# DPP3 – Dipeptidyl peptidase 3 in Equus caballus

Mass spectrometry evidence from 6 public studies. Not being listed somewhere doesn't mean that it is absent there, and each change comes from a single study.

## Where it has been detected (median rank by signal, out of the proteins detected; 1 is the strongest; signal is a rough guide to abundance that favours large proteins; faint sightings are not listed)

myofibroblasts | rank 370 of 3200 (1 study)
endometrium | rank 750 of 2000 (1 study)
right ventricle | rank 1100 of 4600 (1 study)
left ventricle | rank 1100 of 3600 (2 studies, 990 to 1200)
right atrium | rank 1100 of 3900 (2 studies)
left atrium | rank 1100 of 3100 (3 studies, 960 to 1200)
superficial digital flexor tendon | rank 1400 of 4600 (1 study)
common digital extensor tendon | rank 1400 of 3800 (1 study)
deep digital flexor tendon | rank 1500 of 3900 (1 study)